Title: Danio rerio Zinc phosphodiesterase ELAC protein 2 (elac2)

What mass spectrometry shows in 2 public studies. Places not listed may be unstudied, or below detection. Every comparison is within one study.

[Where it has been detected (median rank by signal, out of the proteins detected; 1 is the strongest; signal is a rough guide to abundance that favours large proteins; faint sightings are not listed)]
  PAC2 cells  no. 2000 of 6400 (1 study)
  larval trunk  no. 2400 of 5700 (1 study)

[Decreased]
  day 28 (late stationary phase) vs day 4 (early exponential phase) — zebrafish PAC2 embryonic cell line cultured cells — 2.2× (n=3)
  day 18 (early stationary phase) vs day 7 (mid-exponential phase) — zebrafish PAC2 embryonic cell line cultured cells — 2.1× (n=3)